Ubiquitin fusion degradation protein 1 (PF3D7_0916500), Plasmodium falciparum [C0H540]

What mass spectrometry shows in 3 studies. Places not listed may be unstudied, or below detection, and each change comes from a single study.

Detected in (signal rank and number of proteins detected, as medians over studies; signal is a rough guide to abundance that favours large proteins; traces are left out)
• cultured cells [#1500 of 3800 (2 studies, 1300 to 1800)]
• gametocytes [#2000 of 4300 (1 study)]
• asexual blood stage (Plasmodium falciparum with Homo sapiens) [#3200 of 5900 (1 study)]